Homo sapiens MAX Protein max [P61244] (entries 1 to 197 of 395)

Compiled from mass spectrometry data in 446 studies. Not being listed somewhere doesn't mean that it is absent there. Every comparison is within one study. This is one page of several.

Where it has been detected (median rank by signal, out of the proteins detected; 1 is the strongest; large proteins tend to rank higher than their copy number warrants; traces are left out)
- MFM223 and MDA-MB-231 cells	no. 1000 of 6900 (1 study)
- OV231 cells	no. 1400 of 7200 (1 study)
- leukemic stem/progenitor cells	no. 1400 of 7800 (1 study)
- mobilized peripheral blood CD34+ cells	no. 1600 of 8300 (1 study)
- DAOY cells	no. 1600 of 7000 (1 study)
- iPSC-derived dopaminergic neurons	no. 2000 of 8800 (1 study)
- CD4+ T cells	no. 1900 of 7700 (3 studies, 1700 to 3000)
- CD34+ hematopoietic stem/progenitor cells	no. 1900 of 7000 (1 study)
- Merkel cell carcinoma xenograft tumor (Homo sapiens with Mus musculus)	no. 2400 of 11000 (1 study)
- umbilical cord blood	no. 1100 of 2200 (1 study)
- ABC-1 cells	no. 1400 of 3300 (1 study)
- AML blasts	no. 1800 of 5800 (2 studies, 1400 to 2300)
- BeWo b30 cells	no. 1500 of 4000 (1 study)
- TEX cells	no. 2000 of 6800 (1 study)
- PEO1 cells	no. 2000 of 6300 (1 study)
- pelvis bone marrow	no. 1900 of 5500 (1 study)
- BLM cells	no. 2200 of 7700 (1 study)
- thymus	no. 1400 of 3100 (1 study)
- KM12C cells	no. 2100 of 6800 (1 study)
- monocytes	no. 1600 of 3900 (1 study)
- OVCAR-3 cells	no. 2300 of 7300 (3 studies, 880 to 6000)
- AML cells	no. 2100 of 6000 (3 studies, 1600 to 4600)
- H460 cells	no. 2200 of 6500 (1 study)
- HEL cells	no. 2100 of 5500 (1 study)
- SK-N-BE(2)-C cells	no. 1900 of 4700 (1 study)
- neurons	no. 2100 of 5800 (1 study)
- EBC-1 cells	no. 2000 of 5000 (2 studies, 1700 to 2200)
- memory T cells	no. 2100 of 5500 (1 study)
- SK-N-BE(2) cells	no. 2300 of 6600 (2 studies, 2100 to 2500)
- T-REx-293 cells	no. 2700 of 8900 (1 study)
- AMO-1 cells	no. 1500 of 2600 (1 study)
- Mast97 cells	no. 2700 of 8700 (1 study)
- CD8+ T cells	no. 1500 of 2600 (1 study)
- regulatory T cells	no. 1600 of 3100 (1 study)
- CD8+ CAR-T cells	no. 2300 of 6400 (1 study)
- Jurkat cells	no. 2400 of 6500 (14 studies, middle half 1600 to 3200)
- KG-1a cells	no. 2300 of 6000 (1 study)
- MV4-11 cells	no. 2400 of 6700 (5 studies, 1000 to 4600)
- EA.hy926 cells	no. 2600 of 7900 (2 studies, 2100 to 3100)
- SK-MEL-2 cells	no. 2400 of 6600 (1 study)
- NLF cells	no. 1800 of 3600 (1 study)
- naive T cells	no. 2200 of 5400 (1 study)
- CD3+ T cells	no. 1700 of 3100 (1 study)
- conventional CD4+ T cells	no. 1600 of 3000 (1 study)
- KCNR cells	no. 2800 of 8700 (1 study)
- CD4+CCR6+ T cells	no. 2100 of 5000 (1 study)
- SK-N-BE(2) cells (Homo sapiens with Human alphaherpesvirus 3)	no. 2300 of 5600 (1 study)
- double-positive cells	no. 2300 of 5800 (1 study)
- BE(2)-C cells	no. 2600 of 7400 (1 study)
- SET-2 cells	no. 2400 of 5900 (1 study)
- SK-MEL-147 cells	no. 2800 of 8000 (1 study)
- PC-3 cells	no. 2700 of 7500 (5 studies, 2100 to 3700)
- N/TERT-1 keratinocytes	no. 2600 of 6900 (1 study)
- iPSC-derived retinal pigment epithelium	no. 2800 of 7600 (1 study)
- neutrophils	no. 1800 of 3100 (4 studies, 1300 to 2200)
- vertebra	no. 2400 of 5700 (1 study)
- MAST109 cells	no. 3000 of 8700 (1 study)
- NCI-H1975 cells	no. 2400 of 5500 (2 studies, 2100 to 2600)
- PSN1 cells	no. 3100 of 8900 (1 study)
- SUM159PT cells	no. 2500 of 6000 (2 studies, 2200 to 2900)
- SEM cells	no. 3000 of 8100 (1 study)
- SW480 and SW620 cells	no. 2000 of 3700 (1 study)
- JeKo-1 cells	no. 2500 of 5500 (1 study)
- MEG-01 cells	no. 2800 of 7300 (2 studies, 2700 to 3000)
- SH-SY5Y cells	no. 2900 of 7500 (11 studies, middle half 2200 to 3800)
- THP-1 cells	no. 2600 of 6100 (10 studies, middle half 2300 to 3200)
- MOLT-4 cells	no. 2500 of 5600 (2 studies, 2100 to 2900)
- peripheral blood mononuclear cells	no. 2600 of 6100 (4 studies, 2200 to 3100)
- synovial membrane	no. 2800 of 7000 (1 study)
- SW1463 cells	no. 3100 of 8600 (1 study)
- spleen	no. 1900 of 3200 (1 study)
- CD4+ CAR-T cells	no. 2400 of 5100 (1 study)
- lung adenocarcinoma cells	no. 2900 of 7100 (2 studies, 2200 to 3500)
- KG-1 cells	no. 2600 of 6000 (1 study)
- neural progenitor cells	no. 2900 of 7300 (3 studies, 2400 to 3600)
- acute myeloid leukemia cells	no. 2200 of 4300 (1 study)
- NCI-H2030 cells	no. 2700 of 6200 (1 study)
- Huh7 xenograft tumor (Homo sapiens with Mus musculus)	no. 2300 of 4400 (1 study)
- stem cell-derived islets	no. 2400 of 4700 (1 study)
- KM12SM cells	no. 2900 of 6700 (1 study)
- A431 cells	no. 3100 of 8000 (2 studies, 2900 to 3300)
- NB4 cells	no. 2700 of 6000 (1 study)
- skull	no. 2500 of 5100 (1 study)
- vertebra bone marrow	no. 2600 of 5400 (1 study)
- KM12 cells	no. 2900 of 6700 (1 study)
- HEK293 cells	no. 3000 of 7100 (27 studies, middle half 2200 to 3600)
- ALL-SIL cells	no. 2000 of 3300 (1 study)
- articular chondrocytes	no. 3000 of 7200 (1 study)
- KBM-7 cells	no. 3100 of 7500 (1 study)
- OCI-AML2 cells	no. 2600 of 5200 (2 studies, 1900 to 3400)
- HAP1 cells	no. 3100 of 7100 (9 studies, middle half 2900 to 3300)
- cancer cell lines	no. 3100 of 7300 (1 study)
- Flp-In 293 cells	no. 3200 of 7700 (1 study)
- peripheral blood leukemia cells	no. 2800 of 5600 (3 studies, 2700 to 3400)
- HEL92.1.7 cells	no. 2800 of 5800 (1 study)
- T-ALL cells	no. 3200 of 7500 (1 study)
- skull bone marrow	no. 2500 of 4300 (1 study)
- OV81.2 cells	no. 3200 of 7200 (1 study)
- SNU-C5 cells	no. 3300 of 8000 (1 study)
- neuroblastoma cells	no. 2300 of 3800 (1 study)
- SW480 cells	no. 3200 of 7400 (6 studies, 2200 to 4300)
- HEK293T cells	no. 2900 of 6100 (24 studies, middle half 2300 to 3600)
- SW620 cells	no. 3100 of 6800 (3 studies, 2200 to 3200)
- jejunal enterocytes	no. 3000 of 6200 (1 study)
- T cells	no. 2400 of 3900 (4 studies, 1600 to 3600)
- lung	no. 3800 of 9800 (2 studies, 3500 to 4000)
- microglia	no. 3200 of 7200 (1 study)
- SNU-C5 cells (Homo sapiens with Escherichia coli)	no. 3700 of 9100 (1 study)
- head and neck squamous cell carcinoma tumor	no. 3700 of 9200 (1 study)
- colon organoids	no. 3200 of 6800 (1 study)
- T24 cells	no. 3400 of 7700 (2 studies, 2700 to 4100)
- naive pluripotent stem cells	no. 2500 of 4300 (1 study)
- MCF7 and T47D cells	no. 3300 of 7400 (1 study)
- mesenchymal stem cells	no. 3200 of 6900 (2 studies, 2600 to 3900)
- Mono-Mac-6 cells	no. 3000 of 6000 (1 study)
- lymphoma cell lines	no. 3800 of 9100 (1 study)
- NBL-S cells	no. 2500 of 3900 (1 study)
- endothelial colony forming cells	no. 3600 of 8300 (1 study)
- prostate cancer cells	no. 3600 of 8400 (2 studies, 3000 to 4200)
- blood neutrophils	no. 2600 of 4200 (6 studies, 1500 to 2800)
- chronic lymphocytic leukemia cells	no. 2500 of 4000 (2 studies, 2400 to 2700)
- HSB-2 cells	no. 2300 of 3300 (1 study)
- osteosarcoma cells	no. 3400 of 7100 (1 study)
- monocyte-derived macrophages	no. 3000 of 5700 (2 studies, 2600 to 3500)
- SK-N-SH cells (Homo sapiens with Severe acute respiratory syndrome coronavirus 2)	no. 2700 of 4600 (1 study)
- trophectoderm-like cells	no. 3700 of 8600 (1 study)
- LPS141 cells	no. 3700 of 8200 (1 study)
- U1 cells (Homo sapiens with Human immunodeficiency virus 1)	no. 3200 of 6400 (1 study)
- telencephalic organoids	no. 3100 of 5900 (1 study)
- RS4;11 cells	no. 3100 of 5800 (1 study)
- ME-1 cells	no. 3100 of 5800 (1 study)
- fibroblasts	no. 3600 of 7600 (1 study)
- induced regulatory T cells	no. 2400 of 3500 (1 study)
- HPAC cells	no. 3200 of 6100 (1 study)
- hESC-derived organoids	no. 3500 of 7200 (1 study)
- HLE-B3 cells	no. 2800 of 4600 (1 study)
- MD55A3 cells	no. 3600 of 7700 (1 study)
- OPM-2 cells	no. 3700 of 8100 (1 study)
- medulloblastoma tumor	no. 3800 of 8300 (1 study)
- WM239A cells	no. 3500 of 7200 (1 study)
- MelJuSo cells	no. 3400 of 6700 (1 study)
- A2780 cells	no. 3600 of 7300 (1 study)
- intermediate monocytes	no. 2700 of 4100 (1 study)
- pelvis	no. 3100 of 5400 (1 study)
- CD34+ bone marrow cells	no. 2700 of 4100 (1 study)
- THP-1 macrophages	no. 3100 of 5500 (3 studies, 700 to 3400)
- A549-ACE2 cells	no. 3200 of 5700 (2 studies, 2900 to 3400)
- Flp-In T-REx 293 cells	no. 3800 of 8300 (1 study)
- MM.1S cells	no. 3500 of 7000 (3 studies, 3400 to 5600)
- tumor	no. 3300 of 6200 (1 study)
- A549-ACE2 cells (Homo sapiens with Severe acute respiratory syndrome coronavirus 2)	no. 3200 of 5700 (2 studies, 3000 to 3400)
- T47D cells	no. 3100 of 5300 (2 studies, 2900 to 3300)
- skin tumor	no. 3400 of 6500 (1 study)
- soleus muscle	no. 3300 of 5800 (1 study)
- U937 cells	no. 3400 of 6100 (4 studies, 3000 to 4000)
- ML-2 cells	no. 3300 of 5800 (1 study)
- A375 cells	no. 3600 of 6800 (7 studies, 700 to 5300)
- HCT116 cells	no. 3600 of 6700 (11 studies, middle half 3100 to 4400)
- peripheral blood AML blasts	no. 3200 of 5500 (1 study)
- breast tumor	no. 3300 of 5800 (2 studies, 2400 to 4200)
- OCI-Ly1 cells	no. 3900 of 7900 (1 study)
- K029A cells	no. 3600 of 6600 (1 study)
- Kasumi-1 cells	no. 3200 of 5200 (2 studies, 2300 to 4000)
- Ramos cells	no. 3600 of 6600 (3 studies, 2700 to 4300)
- UT-7 cells	no. 3400 of 5900 (1 study)
- LX-2 cells	no. 3800 of 7300 (2 studies, 3000 to 4500)
- giant cell tumor of bone cells	no. 3700 of 7000 (1 study)
- Calu-3 cells	no. 3800 of 7400 (2 studies, 3700 to 3900)
- MDA-MB-231 cells	no. 3400 of 5700 (13 studies, middle half 2100 to 3600)
- K562 cells	no. 3700 of 7000 (14 studies, middle half 3000 to 4800)
- OCI-AML3 cells	no. 2900 of 4100 (3 studies, 1100 to 3800)
- PL-21 cells	no. 3400 of 5700 (1 study)
- MIA PaCa-2 cells	no. 3600 of 6500 (4 studies, 2700 to 4500)
- mammary epithelial and breast cancer cell lines	no. 2900 of 4300 (1 study)
- DLD-1 cells	no. 4300 of 9300 (2 studies, 3100 to 5500)
- induced pluripotent stem cells	no. 4000 of 7800 (9 studies, middle half 3900 to 4300)
- HepG2 cells	no. 4100 of 8200 (7 studies, 3200 to 5700)
- SIG-M5 cells	no. 3500 of 5800 (1 study)
- MRC-5 cells (Homo sapiens with Simian adenovirus Y25 with Severe acute respiratory syndrome coronavirus 2)	no. 3500 of 5900 (1 study)
- EOL-1 cells	no. 3500 of 5900 (1 study)
- U2OS cells	no. 3900 of 7400 (9 studies, middle half 2100 to 4800)
- NALM-6 cells	no. 4100 of 8100 (1 study)
- JJN-3 cells	no. 4200 of 8400 (1 study)
- luminal progenitor cells	no. 3500 of 5800 (1 study)
- MRC-5 cells	no. 3500 of 5900 (1 study)
- colon	no. 3500 of 5800 (2 studies, 2900 to 4100)
- 293T cells	no. 3400 of 5400 (2 studies, 2100 to 4600)
- GSC456 glioblastoma stem cells	no. 3800 of 7000 (1 study)
- cholangiocytes	no. 4000 of 7500 (1 study)
- jejunal mucosa	no. 3700 of 6400 (1 study)
- MCF-7 cells	no. 4100 of 7800 (9 studies, middle half 3200 to 4300)
- MM6 cells	no. 3600 of 5900 (1 study)
- SKOV3-IP1 cells	no. 3700 of 6300 (1 study)
- SD-1 cells	no. 3500 of 5700 (1 study)
- Calu-3 cells (Homo sapiens with Severe acute respiratory syndrome coronavirus 2)	no. 4000 of 7400 (3 studies, 3800 to 4400)
- RPMI-8226 cells	no. 3700 of 6200 (2 studies, 3100 to 4200)
- medulloblastoma	no. 4100 of 7700 (2 studies, 3700 to 4500)